Proto-oncogene Wnt-3 (Wnt3) in Mus musculus

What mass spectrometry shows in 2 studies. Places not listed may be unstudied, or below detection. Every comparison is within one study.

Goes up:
* mouse embryonic stem cell-derived gastruloids | 72 h vs 0 h | quantified only in 72 h (n=3)
* cultured mouse keratinocytes co-cultured with dermal fibroblasts | Foxn1 overexpression vs GFP control, both in normoxia | 4×
* cultured mouse keratinocytes co-cultured with dermal fibroblasts | Foxn1 overexpression vs GFP control, both in hypoxia | 2.7×